Title: Metaproteome of microbe-enriched stool from a healthy human volunteer [1-178 of 715]

Microbial cells were separated from human stool by differential centrifugation, then lyophilized, treated with strong acid, digested with trypsin and analyzed by LC-MS/MS. Spectra were searched against a very large metaproteomic database built from bacterial, archaeal, viral and eukaryotic sequences, so host and food proteins can be identified alongside microbial ones. The donor was a healthy volunteer enrolled as a control in a study of ulcerative colitis.

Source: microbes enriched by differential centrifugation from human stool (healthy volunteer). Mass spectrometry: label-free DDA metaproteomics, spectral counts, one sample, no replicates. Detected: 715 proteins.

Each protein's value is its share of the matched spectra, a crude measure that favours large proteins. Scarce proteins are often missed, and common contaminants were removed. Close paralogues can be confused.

{"Rank": 1, "Gene": "CELA3A", "Protein name": "Chymotrypsin-like elastase family member 3A", "Matched species": "Homo sapiens", "Share (ppm)": 56000}
{"Rank": 2, "Gene": "SERPINA1", "Protein name": "Alpha-1-antitrypsin", "Matched species": "Homo sapiens", "Share (ppm)": 20000}
{"Rank": 3, "Gene": "AMY1A", "Protein name": "Alpha-amylase 1A", "Matched species": "Homo sapiens", "Share (ppm)": 19000}
{"Rank": 4, "Gene": "FCGBP", "Protein name": "IgGFc-binding protein", "Matched species": "Homo sapiens", "Share (ppm)": 18000}
{"Rank": 5, "Gene": "HBB", "Protein name": "Hemoglobin subunit beta", "Matched species": "Homo sapiens", "Share (ppm)": 15000}
{"Rank": 6, "Gene": "tuf_1", "Protein name": "Elongation factor Tu", "Matched species": "Anaerostipes hadrus", "Share (ppm)": 14000}
{"Rank": 7, "Gene": "SMR3B", "Protein name": "Submaxillary gland androgen-regulated protein 3B", "Matched species": "Homo sapiens", "Share (ppm)": 12000}
{"Rank": 8, "Gene": "LOX1.3", "Protein name": "Probable linoleate 9S-lipoxygenase 3", "Matched species": "Solanum tuberosum", "Share (ppm)": 11000}
{"Rank": 9, "Gene": "IGHM", "Protein name": "Immunoglobulin heavy constant mu", "Matched species": "Homo sapiens", "Share (ppm)": 10000}
{"Rank": 10, "Gene": "CTRC", "Protein name": "Chymotrypsin-C", "Matched species": "Homo sapiens", "Share (ppm)": 10000}
{"Rank": 11, "Gene": "HBA1", "Protein name": "Hemoglobin subunit alpha", "Matched species": "Homo sapiens", "Share (ppm)": 9700}
{"Rank": 12, "Gene": "xfp", "Protein name": "Xylulose-5-phosphate/fructose-6-phosphate phosphoketolase", "Matched species": "Bifidobacterium longum", "Share (ppm)": 9700}
{"Rank": 13, "Gene": "rbr3A", "Protein name": "NADH peroxidase", "Matched species": "Anaerostipes hadrus", "Share (ppm)": 9200}
{"Rank": 14, "Gene": "ZG16", "Protein name": "Zymogen granule membrane protein 16", "Matched species": "Homo sapiens", "Share (ppm)": 8600}
{"Rank": 15, "Gene": "pat2-k1", "Protein name": "Patatin-2-Kuras 1", "Matched species": "Solanum tuberosum", "Share (ppm)": 8600}
{"Rank": 16, "Gene": "S100A9", "Protein name": "Protein S100-A9", "Matched species": "Homo sapiens", "Share (ppm)": 8200}
{"Rank": 17, "Gene": "groEL", "Protein name": "Chaperonin GroEL", "Matched species": "Streptococcus thermophilus", "Share (ppm)": 8000}
{"Rank": 18, "Gene": "porA_1", "Protein name": "Pyruvate:ferredoxin oxidoreductase", "Matched species": "Anaerostipes hadrus", "Share (ppm)": 7800}
{"Rank": 19, "Gene": "gltA", "Protein name": "ABC transporter substrate-binding protein", "Matched species": "Bifidobacterium longum", "Share (ppm)": 7700}
{"Rank": 20, "Gene": "IGHA1", "Protein name": "Immunoglobulin heavy constant alpha 1", "Matched species": "Homo sapiens", "Share (ppm)": 7200}
{"Rank": 21, "Gene": "tuf_2", "Protein name": "Elongation factor Tu", "Matched species": "Clostridioides difficile", "Share (ppm)": 7200}
{"Rank": 22, "Gene": "IGKC", "Protein name": "Immunoglobulin kappa constant", "Matched species": "Homo sapiens", "Share (ppm)": 6900}
{"Rank": 23, "Gene": "Q41448", "Protein name": "Aspartic protease inhibitor 7", "Matched species": "Solanum tuberosum", "Share (ppm)": 6700}
{"Rank": 24, "Gene": "MUC2", "Protein name": "Mucin-2", "Matched species": "Homo sapiens", "Share (ppm)": 6200}
{"Rank": 25, "Gene": "CPA1", "Protein name": "Carboxypeptidase A1", "Matched species": "Homo sapiens", "Share (ppm)": 6200}
{"Rank": 26, "Gene": "MGAM", "Protein name": "Maltase-glucoamylase", "Matched species": "Homo sapiens", "Share (ppm)": 6000}
{"Rank": 27, "Gene": "tufA", "Protein name": "Elongation factor Tu", "Matched species": "Streptococcus thermophilus", "Share (ppm)": 5900}
{"Rank": 28, "Gene": "gap", "Protein name": "Glyceraldehyde-3-phosphate dehydrogenase", "Matched species": "Anaerostipes hadrus", "Share (ppm)": 5900}
{"Rank": 29, "Gene": "DMBT1", "Protein name": "Scavenger receptor cysteine-rich domain-containing protein DMBT1", "Matched species": "Homo sapiens", "Share (ppm)": 5800}
{"Rank": 30, "Gene": "ENPP7", "Protein name": "Ectonucleotide pyrophosphatase/phosphodiesterase family member 7", "Matched species": "Homo sapiens", "Share (ppm)": 5700}
{"Rank": 31, "Gene": "CWE05_03445", "Protein name": "Formate acetyltransferase", "Matched species": "Bifidobacterium longum", "Share (ppm)": 5600}
{"Rank": 32, "Gene": "gdhA", "Protein name": "Glutamate dehydrogenase", "Matched species": "Anaerostipes hadrus", "Share (ppm)": 5500}
{"Rank": 33, "Gene": "PRSS2", "Protein name": "Trypsin-2", "Matched species": "Homo sapiens", "Share (ppm)": 5400}
{"Rank": 34, "Gene": "CLCA1", "Protein name": "Calcium-activated chloride channel regulator 1", "Matched species": "Homo sapiens", "Share (ppm)": 5200}
{"Rank": 35, "Gene": "Q00652", "Protein name": "Cysteine protease inhibitor 9", "Matched species": "Solanum tuberosum", "Share (ppm)": 5100}
{"Rank": 36, "Gene": "ASAH2", "Protein name": "Neutral ceramidase", "Matched species": "Homo sapiens", "Share (ppm)": 5000}
{"Rank": 37, "Gene": "P04045", "Protein name": "Alpha-1,4 glucan phosphorylase L-1 isozyme, chloroplastic/amyloplastic", "Matched species": "Solanum tuberosum", "Share (ppm)": 5000}
{"Rank": 38, "Gene": "ugpC", "Protein name": "sn-glycerol-3-phosphate ABC transporter ATP-binding protein UgpC", "Matched species": "Bifidobacterium longum", "Share (ppm)": 4900}
{"Rank": 39, "Gene": "eno", "Protein name": "Enolase", "Matched species": "Bifidobacterium longum", "Share (ppm)": 4800}
{"Rank": 40, "Gene": "tal", "Protein name": "Transaldolase", "Matched species": "Bifidobacterium longum", "Share (ppm)": 4700}
{"Rank": 41, "Gene": "ilvC", "Protein name": "Ketol-acid reductoisomerase (NADP(+))", "Matched species": "Anaerostipes hadrus", "Share (ppm)": 4700}
{"Rank": 42, "Gene": "SH-1", "Protein name": "Sucrose synthase 1", "Matched species": "Zea mays", "Share (ppm)": 4700}
{"Rank": 43, "Gene": "GAPDH", "Protein name": "Glyceraldehyde-3-phosphate dehydrogenase", "Matched species": "Homo sapiens", "Share (ppm)": 4700}
{"Rank": 44, "Gene": "ITLN1", "Protein name": "Intelectin-1", "Matched species": "Homo sapiens", "Share (ppm)": 4700}
{"Rank": 45, "Gene": "CL2_10550", "Protein name": "Acyl-CoA dehydrogenase", "Matched species": "Anaerostipes hadrus", "Share (ppm)": 4600}
{"Rank": 46, "Gene": "Q2MY58", "Protein name": "Patatin group A-3", "Matched species": "Solanum tuberosum", "Share (ppm)": 4200}
{"Rank": 47, "Gene": "CTRB2", "Protein name": "Chymotrypsinogen B2", "Matched species": "Homo sapiens", "Share (ppm)": 4100}
{"Rank": 48, "Gene": "HSP70", "Protein name": "Heat shock 70 kDa protein", "Matched species": "Zea mays", "Share (ppm)": 4100}
{"Rank": 49, "Gene": "Q5XPY8", "Protein name": "DING protein", "Matched species": "Solanum tuberosum", "Share (ppm)": 4100}
{"Rank": 50, "Gene": "PRSS1", "Protein name": "Serine protease 1", "Matched species": "Homo sapiens", "Share (ppm)": 4100}
{"Rank": 51, "Gene": "PIGR", "Protein name": "Polymeric immunoglobulin receptor", "Matched species": "Homo sapiens", "Share (ppm)": 4100}
{"Rank": 52, "Gene": "CELA2A", "Protein name": "Chymotrypsin-like elastase family member 2A", "Matched species": "Homo sapiens", "Share (ppm)": 4100}
{"Rank": 53, "Gene": "SAMN04489748_0616", "Protein name": "Pyruvate kinase", "Matched species": "Bifidobacterium longum", "Share (ppm)": 4000}
{"Rank": 54, "Gene": "CDHR2", "Protein name": "Cadherin-related family member 2", "Matched species": "Homo sapiens", "Share (ppm)": 4000}
{"Rank": 55, "Gene": "AMY2A", "Protein name": "Pancreatic alpha-amylase", "Matched species": "Homo sapiens", "Share (ppm)": 3900}
{"Rank": 56, "Gene": "DXC63_08065", "Protein name": "Transketolase", "Matched species": "Bifidobacterium longum", "Share (ppm)": 3900}
{"Rank": 57, "Gene": "sspA", "Protein name": "Alpha/beta-type small acid-soluble spore protein", "Matched species": "Clostridioides difficile", "Share (ppm)": 3800}
{"Rank": 58, "Gene": "CEACAM5", "Protein name": "Cell adhesion molecule CEACAM5", "Matched species": "Homo sapiens", "Share (ppm)": 3700}
{"Rank": 59, "Gene": "A0A1D7MUC6", "Protein name": "ABC transporter substrate-binding protein", "Matched species": "Bifidobacterium longum", "Share (ppm)": 3700}
{"Rank": 60, "Gene": "LOX1.7", "Protein name": "Probable linoleate 9S-lipoxygenase 7", "Matched species": "Solanum tuberosum", "Share (ppm)": 3600}
{"Rank": 61, "Gene": "gap", "Protein name": "Glyceraldehyde 3-phosphate dehydrogenase", "Matched species": "Bifidobacterium longum", "Share (ppm)": 3600}
{"Rank": 62, "Gene": "SELENBP1", "Protein name": "Methanethiol oxidase", "Matched species": "Homo sapiens", "Share (ppm)": 3600}
{"Rank": 63, "Gene": "IGLC2", "Protein name": "Immunoglobulin lambda constant 2", "Matched species": "Homo sapiens", "Share (ppm)": 3600}
{"Rank": 64, "Gene": "G5A72_01920", "Protein name": "Pyruvate, phosphate dikinase", "Matched species": "Anaerostipes hadrus", "Share (ppm)": 3600}
{"Rank": 65, "Gene": "LCN2", "Protein name": "Neutrophil gelatinase-associated lipocalin", "Matched species": "Homo sapiens", "Share (ppm)": 3600}
{"Rank": 66, "Gene": "SERPINA3", "Protein name": "Alpha-1-antichymotrypsin", "Matched species": "Homo sapiens", "Share (ppm)": 3500}
{"Rank": 67, "Gene": "ATPB", "Protein name": "ATP synthase subunit beta, mitochondrial", "Matched species": "Zea mays", "Share (ppm)": 3500}
{"Rank": 68, "Gene": "fusA", "Protein name": "Elongation factor G", "Matched species": "Bifidobacterium longum", "Share (ppm)": 3400}
{"Rank": 69, "Gene": "GAPC1", "Protein name": "Glyceraldehyde-3-phosphate dehydrogenase GAPC1, cytosolic", "Matched species": "Arabidopsis thaliana", "Share (ppm)": 3300}
{"Rank": 70, "Gene": "P20347", "Protein name": "Cysteine protease inhibitor 1", "Matched species": "Solanum tuberosum", "Share (ppm)": 3300}
{"Rank": 71, "Gene": "APC1503_0682", "Protein name": "Small ribosomal subunit protein bS1", "Matched species": "Bifidobacterium longum", "Share (ppm)": 3200}
{"Rank": 72, "Gene": "tuf", "Protein name": "Elongation factor Tu", "Matched species": "Bifidobacterium longum", "Share (ppm)": 3200}
{"Rank": 73, "Gene": "P58514", "Protein name": "Serine protease inhibitor 1", "Matched species": "Solanum tuberosum", "Share (ppm)": 3100}
{"Rank": 74, "Gene": "CL2_03660", "Protein name": "GGGtGRT protein", "Matched species": "Anaerostipes hadrus", "Share (ppm)": 3100}
{"Rank": 75, "Gene": "ilvC", "Protein name": "Ketol-acid reductoisomerase (NADP(+))", "Matched species": "Bifidobacterium longum", "Share (ppm)": 3000}
{"Rank": 76, "Gene": "PNLIP", "Protein name": "Pancreatic triacylglycerol lipase", "Matched species": "Homo sapiens", "Share (ppm)": 3000}
{"Rank": 77, "Gene": "CPB1", "Protein name": "Carboxypeptidase B", "Matched species": "Homo sapiens", "Share (ppm)": 2900}
{"Rank": 78, "Gene": "ANXA2", "Protein name": "Annexin A2", "Matched species": "Homo sapiens", "Share (ppm)": 2800}
{"Rank": 79, "Gene": "gapdh", "Protein name": "Glyceraldehyde-3-phosphate dehydrogenase", "Matched species": "Streptococcus thermophilus", "Share (ppm)": 2800}
{"Rank": 80, "Gene": "xylA", "Protein name": "Xylose isomerase", "Matched species": "Bifidobacterium longum", "Share (ppm)": 2800}
{"Rank": 81, "Gene": "fusA", "Protein name": "Elongation factor G", "Matched species": "Anaerostipes hadrus", "Share (ppm)": 2800}
{"Rank": 82, "Gene": "araA", "Protein name": "L-arabinose isomerase", "Matched species": "Bifidobacterium longum", "Share (ppm)": 2700}
{"Rank": 83, "Gene": "PPDK2", "Protein name": "Pyruvate, phosphate dikinase 2", "Matched species": "Zea mays", "Share (ppm)": 2700}
{"Rank": 84, "Gene": "groL", "Protein name": "Chaperonin GroEL", "Matched species": "Bifidobacterium longum", "Share (ppm)": 2700}
{"Rank": 85, "Gene": "SERPINB6", "Protein name": "Serpin B6", "Matched species": "Homo sapiens", "Share (ppm)": 2600}
{"Rank": 86, "Gene": "LOC542382", "Protein name": "Globulin-2", "Matched species": "Zea mays", "Share (ppm)": 2600}
{"Rank": 87, "Gene": "dnaK", "Protein name": "Chaperone protein DnaK", "Matched species": "Bifidobacterium longum", "Share (ppm)": 2600}
{"Rank": 88, "Gene": "LGALS4", "Protein name": "Galectin-4", "Matched species": "Homo sapiens", "Share (ppm)": 2500}
{"Rank": 89, "Gene": "MEP1A", "Protein name": "Meprin A subunit alpha", "Matched species": "Homo sapiens", "Share (ppm)": 2500}
{"Rank": 90, "Gene": "ALPI", "Protein name": "Intestinal-type alkaline phosphatase", "Matched species": "Homo sapiens", "Share (ppm)": 2500}
{"Rank": 91, "Gene": "EF1A_3", "Protein name": "Elongation factor 1-alpha", "Matched species": "Zea mays", "Share (ppm)": 2500}
{"Rank": 92, "Gene": "KY290_011884", "Protein name": "Starch synthase, chloroplastic/amyloplastic", "Matched species": "Solanum tuberosum", "Share (ppm)": 2500}
{"Rank": 93, "Gene": "rpoC", "Protein name": "DNA-directed RNA polymerase subunit beta'", "Matched species": "Clostridium beijerinckii", "Share (ppm)": 2400}
{"Rank": 94, "Gene": "ackA", "Protein name": "Acetate kinase", "Matched species": "Bifidobacterium longum", "Share (ppm)": 2300}
{"Rank": 95, "Gene": "glnA", "Protein name": "Glutamine synthetase", "Matched species": "Bifidobacterium longum", "Share (ppm)": 2300}
{"Rank": 96, "Gene": "LGALS3BP", "Protein name": "Galectin-3-binding protein", "Matched species": "Homo sapiens", "Share (ppm)": 2300}
{"Rank": 97, "Gene": "galE1", "Protein name": "UDP-glucose 4-epimerase", "Matched species": "Bifidobacterium longum", "Share (ppm)": 2300}
{"Rank": 98, "Gene": "H4C7", "Protein name": "Histone H4", "Matched species": "Zea mays", "Share (ppm)": 2300}
{"Rank": 99, "Gene": "TTR", "Protein name": "Transthyretin", "Matched species": "Homo sapiens", "Share (ppm)": 2300}
{"Rank": 100, "Gene": "rplB", "Protein name": "Large ribosomal subunit protein uL2", "Matched species": "Bifidobacterium longum", "Share (ppm)": 2300}
{"Rank": 101, "Gene": "BN1097_1380001", "Protein name": "Elongation factor Tu", "Matched species": "Clostridioides difficile", "Share (ppm)": 2300}
{"Rank": 102, "Gene": "SH2", "Protein name": "Glucose-1-phosphate adenylyltransferase large subunit 1, chloroplastic/amyloplastic", "Matched species": "Zea mays", "Share (ppm)": 2300}
{"Rank": 103, "Gene": "rplE", "Protein name": "Large ribosomal subunit protein uL5", "Matched species": "Anaerostipes hadrus", "Share (ppm)": 2100}
{"Rank": 104, "Gene": "pgi", "Protein name": "Glucose-6-phosphate isomerase", "Matched species": "Bifidobacterium longum", "Share (ppm)": 2100}
{"Rank": 105, "Gene": "CEL", "Protein name": "Bile salt-activated lipase", "Matched species": "Homo sapiens", "Share (ppm)": 2100}
{"Rank": 106, "Gene": "SDH", "Protein name": "Sorbitol dehydrogenase", "Matched species": "Zea mays", "Share (ppm)": 2100}
{"Rank": 107, "Gene": "CA4", "Protein name": "Carbonic anhydrase 4", "Matched species": "Homo sapiens", "Share (ppm)": 2100}
{"Rank": 108, "Gene": "P08454", "Protein name": "Wound-induced proteinase inhibitor 1", "Matched species": "Solanum tuberosum", "Share (ppm)": 2100}
{"Rank": 109, "Gene": "KY290_033912", "Protein name": "Tr-type G domain-containing protein", "Matched species": "Solanum tuberosum", "Share (ppm)": 2000}
{"Rank": 110, "Gene": "JCHAIN", "Protein name": "Immunoglobulin J chain", "Matched species": "Homo sapiens", "Share (ppm)": 2000}
{"Rank": 111, "Gene": "gpmA", "Protein name": "2,3-bisphosphoglycerate-dependent phosphoglycerate mutase", "Matched species": "Bifidobacterium longum", "Share (ppm)": 2000}
{"Rank": 112, "Gene": "pat3-k1", "Protein name": "Probable inactive patatin-3-Kuras 1", "Matched species": "Solanum tuberosum", "Share (ppm)": 2000}
{"Rank": 113, "Gene": "ATPA", "Protein name": "ATP synthase subunit alpha, mitochondrial", "Matched species": "Zea mays", "Share (ppm)": 2000}
{"Rank": 114, "Gene": "GBB40_05910", "Protein name": "Glutamate dehydrogenase", "Matched species": "Bifidobacterium longum", "Share (ppm)": 2000}
{"Rank": 115, "Gene": "DF198_07945", "Protein name": "ATP-dependent Clp protease ATP-binding subunit", "Matched species": "Streptococcus thermophilus", "Share (ppm)": 1900}
{"Rank": 116, "Gene": "rpsG", "Protein name": "Small ribosomal subunit protein uS7", "Matched species": "Bifidobacterium longum", "Share (ppm)": 1900}
{"Rank": 117, "Gene": "P19595", "Protein name": "UTP--glucose-1-phosphate uridylyltransferase", "Matched species": "Solanum tuberosum", "Share (ppm)": 1900}
{"Rank": 118, "Gene": "O24383", "Protein name": "Cysteine protease inhibitor 10", "Matched species": "Solanum tuberosum", "Share (ppm)": 1900}
{"Rank": 119, "Gene": "fba", "Protein name": "Class II fructose-1,6-bisphosphate aldolase", "Matched species": "Anaerostipes hadrus", "Share (ppm)": 1900}
{"Rank": 120, "Gene": "rpsC", "Protein name": "Small ribosomal subunit protein uS3", "Matched species": "Bifidobacterium longum", "Share (ppm)": 1900}
{"Rank": 121, "Gene": "groES", "Protein name": "Co-chaperonin GroES", "Matched species": "Streptococcus thermophilus", "Share (ppm)": 1800}
{"Rank": 122, "Gene": "fhs", "Protein name": "Formate--tetrahydrofolate ligase", "Matched species": "Clostridioides difficile", "Share (ppm)": 1800}
{"Rank": 123, "Gene": "Q84V92", "Protein name": "GLP-binding protein 1b", "Matched species": "Solanum tuberosum", "Share (ppm)": 1800}
{"Rank": 124, "Gene": "RBI15_09170", "Protein name": "short-chain-enoyl-CoA hydratase", "Matched species": "Anaerostipes hadrus", "Share (ppm)": 1800}
{"Rank": 125, "Gene": "pgk", "Protein name": "Phosphoglycerate kinase", "Matched species": "Anaerostipes hadrus", "Share (ppm)": 1800}
{"Rank": 126, "Gene": "NPM1", "Protein name": "Nucleophosmin", "Matched species": "Homo sapiens", "Share (ppm)": 1800}
{"Rank": 127, "Gene": "rpsC", "Protein name": "Small ribosomal subunit protein uS3", "Matched species": "Anaerostipes hadrus", "Share (ppm)": 1800}
{"Rank": 128, "Gene": "GBB63_11235", "Protein name": "Phospho-sugar mutase", "Matched species": "Bifidobacterium longum", "Share (ppm)": 1800}
{"Rank": 129, "Gene": "SAMN04489748_1263", "Protein name": "Carbohydrate ABC transporter substrate-binding protein, CUT1 family", "Matched species": "Bifidobacterium longum", "Share (ppm)": 1800}
{"Rank": 130, "Gene": "DXC63_04485", "Protein name": "Sugar ABC transporter ATP-binding protein", "Matched species": "Bifidobacterium longum", "Share (ppm)": 1800}
{"Rank": 131, "Gene": "Cphy_0826", "Protein name": "Glutamate dehydrogenase", "Matched species": "Lachnoclostridium phytofermentans", "Share (ppm)": 1800}
{"Rank": 132, "Gene": "O24386", "Protein name": "Cysteine protease inhibitor 6", "Matched species": "Solanum tuberosum", "Share (ppm)": 1700}
{"Rank": 133, "Gene": "guaB", "Protein name": "Inosine-5'-monophosphate dehydrogenase", "Matched species": "Bifidobacterium longum", "Share (ppm)": 1700}
{"Rank": 134, "Gene": "pgk", "Protein name": "Phosphoglycerate kinase", "Matched species": "Streptococcus thermophilus", "Share (ppm)": 1700}
{"Rank": 135, "Gene": "SERPINC1", "Protein name": "Antithrombin-III", "Matched species": "Homo sapiens", "Share (ppm)": 1700}
{"Rank": 136, "Gene": "ALF_1", "Protein name": "Fructose-bisphosphate aldolase", "Matched species": "Zea mays", "Share (ppm)": 1700}
{"Rank": 137, "Gene": "rpoB", "Protein name": "DNA-directed RNA polymerase subunit beta", "Matched species": "Clostridioides difficile", "Share (ppm)": 1700}
{"Rank": 138, "Gene": "MPO", "Protein name": "Myeloperoxidase", "Matched species": "Homo sapiens", "Share (ppm)": 1700}
{"Rank": 139, "Gene": "S100A8", "Protein name": "Protein S100-A8", "Matched species": "Homo sapiens", "Share (ppm)": 1700}
{"Rank": 140, "Gene": "A2M", "Protein name": "Alpha-2-macroglobulin", "Matched species": "Homo sapiens", "Share (ppm)": 1700}
{"Rank": 141, "Gene": "LOC102600444", "Protein name": "Elongation factor 1-alpha", "Matched species": "Solanum tuberosum", "Share (ppm)": 1700}
{"Rank": 142, "Gene": "CL2_23170", "Protein name": "Acyl-CoA dehydrogenase", "Matched species": "Anaerostipes hadrus", "Share (ppm)": 1700}
{"Rank": 143, "Gene": "SLC26A3", "Protein name": "Chloride anion exchanger", "Matched species": "Homo sapiens", "Share (ppm)": 1700}
{"Rank": 144, "Gene": "Q2MY38", "Protein name": "Patatin-13", "Matched species": "Solanum tuberosum", "Share (ppm)": 1600}
{"Rank": 145, "Gene": "fba", "Protein name": "Fructose-bisphosphate aldolase", "Matched species": "Streptococcus thermophilus", "Share (ppm)": 1600}
{"Rank": 146, "Gene": "eno", "Protein name": "Enolase", "Matched species": "Clostridioides difficile", "Share (ppm)": 1600}
{"Rank": 147, "Gene": "CL2_10570", "Protein name": "Electron transfer flavoprotein subunit alpha", "Matched species": "Anaerostipes hadrus", "Share (ppm)": 1600}
{"Rank": 148, "Gene": "rplA", "Protein name": "Large ribosomal subunit protein uL1", "Matched species": "Anaerostipes hadrus", "Share (ppm)": 1600}
{"Rank": 149, "Gene": "rplE", "Protein name": "Large ribosomal subunit protein uL5", "Matched species": "Bifidobacterium longum", "Share (ppm)": 1600}
{"Rank": 150, "Gene": "CDH17", "Protein name": "Cadherin-17", "Matched species": "Homo sapiens", "Share (ppm)": 1500}
{"Rank": 151, "Gene": "tsf", "Protein name": "Elongation factor Ts", "Matched species": "Bifidobacterium longum", "Share (ppm)": 1500}
{"Rank": 152, "Gene": "DPEP1", "Protein name": "Dipeptidase 1", "Matched species": "Homo sapiens", "Share (ppm)": 1500}
{"Rank": 153, "Gene": "atpA", "Protein name": "ATP synthase subunit alpha", "Matched species": "Bifidobacterium longum", "Share (ppm)": 1500}
{"Rank": 154, "Gene": "WAXY", "Protein name": "Granule-bound starch synthase 1, chloroplastic/amyloplastic", "Matched species": "Zea mays", "Share (ppm)": 1500}
{"Rank": 155, "Gene": "pyk", "Protein name": "Pyruvate kinase", "Matched species": "Streptococcus thermophilus", "Share (ppm)": 1500}
{"Rank": 156, "Gene": "CL2_27190", "Protein name": "PTS sugar transporter subunit IIB", "Matched species": "Anaerostipes hadrus", "Share (ppm)": 1500}
{"Rank": 157, "Gene": "adhE", "Protein name": "Aldehyde-alcohol dehydrogenase", "Matched species": "Bifidobacterium longum", "Share (ppm)": 1500}
{"Rank": 158, "Gene": "fucO", "Protein name": "Lactaldehyde reductase", "Matched species": "Bifidobacterium longum", "Share (ppm)": 1500}
{"Rank": 159, "Gene": "rbcL", "Protein name": "Ribulose bisphosphate carboxylase large chain", "Matched species": "Arabidopsis thaliana", "Share (ppm)": 1500}
{"Rank": 160, "Gene": "fusA", "Protein name": "Elongation factor G", "Matched species": "Clostridioides difficile", "Share (ppm)": 1500}
{"Rank": 161, "Gene": "dnaK_2", "Protein name": "Chaperone protein DnaK", "Matched species": "Anaerostipes hadrus", "Share (ppm)": 1500}
{"Rank": 162, "Gene": "fucI", "Protein name": "L-fucose isomerase", "Matched species": "Lachnoclostridium phytofermentans", "Share (ppm)": 1500}
{"Rank": 163, "Gene": "rpsB", "Protein name": "Small ribosomal subunit protein uS2", "Matched species": "Bifidobacterium longum", "Share (ppm)": 1500}
{"Rank": 164, "Gene": "ACT7", "Protein name": "Actin-7", "Matched species": "Arabidopsis thaliana", "Share (ppm)": 1500}
{"Rank": 165, "Gene": "rplE", "Protein name": "Large ribosomal subunit protein uL5", "Matched species": "Clostridioides difficile", "Share (ppm)": 1500}
{"Rank": 166, "Gene": "ispH", "Protein name": "4-hydroxy-3-methylbut-2-enyl diphosphate reductase", "Matched species": "Anaerostipes hadrus", "Share (ppm)": 1500}
{"Rank": 167, "Gene": "DPP4", "Protein name": "Dipeptidyl peptidase 4", "Matched species": "Homo sapiens", "Share (ppm)": 1500}
{"Rank": 168, "Gene": "KY290_038217", "Protein name": "phosphopyruvate hydratase", "Matched species": "Solanum tuberosum", "Share (ppm)": 1500}
{"Rank": 169, "Gene": "KY290_037675", "Protein name": "Malate dehydrogenase", "Matched species": "Solanum tuberosum", "Share (ppm)": 1500}
{"Rank": 170, "Gene": "Q41484", "Protein name": "Serine protease inhibitor 5", "Matched species": "Solanum tuberosum", "Share (ppm)": 1500}
{"Rank": 171, "Gene": "atpD", "Protein name": "ATP synthase subunit beta", "Matched species": "Bifidobacterium longum", "Share (ppm)": 1500}
{"Rank": 172, "Gene": "SERPINB1", "Protein name": "Leukocyte elastase inhibitor", "Matched species": "Homo sapiens", "Share (ppm)": 1500}
{"Rank": 173, "Gene": "KLK1", "Protein name": "Kallikrein-1", "Matched species": "Homo sapiens", "Share (ppm)": 1400}
{"Rank": 174, "Gene": "UBA52", "Protein name": "Ubiquitin-ribosomal protein eL40 fusion protein", "Matched species": "Homo sapiens", "Share (ppm)": 1400}
{"Rank": 175, "Gene": "tpiA", "Protein name": "Triosephosphate isomerase", "Matched species": "Anaerostipes hadrus", "Share (ppm)": 1400}
{"Rank": 176, "Gene": "KY290_022281", "Protein name": "Annexin", "Matched species": "Solanum tuberosum", "Share (ppm)": 1400}
{"Rank": 177, "Gene": "CAT2", "Protein name": "Catalase isozyme 2", "Matched species": "Solanum tuberosum", "Share (ppm)": 1400}
{"Rank": 178, "Gene": "thlA", "Protein name": "Acetyl-CoA acetyltransferase", "Matched species": "Anaerostipes hadrus", "Share (ppm)": 1400}

Despite the enrichment for microbes, the most abundant entries are largely human: pancreatic digestive enzymes (CELA3A, CTRC, CPA1, PRSS1, PRSS2), goblet-cell and mucus proteins (FCGBP, MUC2, ZG16, CLCA1), immunoglobulins with PIGR, and hemoglobin. Dietary potato proteins such as patatins, aspartic and cysteine protease inhibitors and glucan phosphorylase are also prominent. Bacterial entries are mostly conserved housekeeping and fermentation enzymes, including elongation factor Tu, GroEL and the phosphoketolase xfp typical of bifidobacteria. Species assignments of highly conserved proteins are uncertain because their peptides are shared across many taxa. Values are shares of the total spectra in the sample, not absolute amounts.